Nrbf2 (Nuclear receptor-binding factor 2) in Rattus norvegicus

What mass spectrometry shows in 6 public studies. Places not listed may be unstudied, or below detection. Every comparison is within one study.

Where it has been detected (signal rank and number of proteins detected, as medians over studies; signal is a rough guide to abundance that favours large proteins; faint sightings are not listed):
- lateral septum [#2500 of 3800 (1 study)]
- spinal cord [#4300 of 7100 (1 study)]
- hippocampus [#4600 of 7300 (2 studies, 3100 to 6100)]
- heart primordium [#4700 of 7200 (1 study)]

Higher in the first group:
- ZSF1 obese HFpEF vs WKY control [liver of rats]: 1.6-fold (n=5)